# Bos taurus G3MXK7 Ferritin

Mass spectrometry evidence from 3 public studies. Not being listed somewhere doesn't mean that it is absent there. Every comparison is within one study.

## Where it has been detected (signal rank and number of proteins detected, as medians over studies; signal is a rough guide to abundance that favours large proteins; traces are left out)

  oocytes [rank 73 of 560 (1 study)]
  8-12 cell embryo [rank 190 of 1600 (1 study)]
  embryo [rank 220 of 1700 (1 study)]
  4-6 cell embryo [rank 310 of 1600 (1 study)]
  blastocyst [rank 340 of 2000 (1 study)]